Title: 9-HpODE

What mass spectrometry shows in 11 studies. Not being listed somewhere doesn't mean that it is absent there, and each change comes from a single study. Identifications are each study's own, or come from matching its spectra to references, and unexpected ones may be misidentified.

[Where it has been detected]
- blood plasma (Homo sapiens); 2 studies
- blood serum (Mus musculus); 2 studies
- son bulb (Corydalis yanhusuo); 1 study
- amniotic fluid (Homo sapiens); 1 study
- blood serum (Homo sapiens); 1 study
- liver (Macaca fascicularis); 1 study
- blood serum (Macaca fascicularis); 1 study
- hepatic portal vein serum (Macaca fascicularis); 1 study
- kidney (Mus musculus); 1 study
- hippocampus (Mus musculus); 1 study
- hypothalamus (Mus musculus); 1 study
- medulla (Mus musculus); 1 study
- midbrain (Mus musculus); 1 study
- olfactory bulb (Mus musculus); 1 study
- pons (Mus musculus); 1 study
- thalamus (Mus musculus); 1 study
- basal ganglia (Mus musculus); 1 study
- tumor-infiltrating neutrophils (Mus musculus); 1 study
- urine (Rattus norvegicus); 1 study

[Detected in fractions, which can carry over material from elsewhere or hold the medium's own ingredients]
- platelets, platelet releasate (Homo sapiens); 1 study

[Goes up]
- mother bulbs of field-grown Corydalis yanhusuo; maturity period vs expansion period: 5900x (n=3)

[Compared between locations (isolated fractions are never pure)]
- Corydalis yanhusuo; son bulb vs mother bulb, expansion period: 10000x higher (n=3)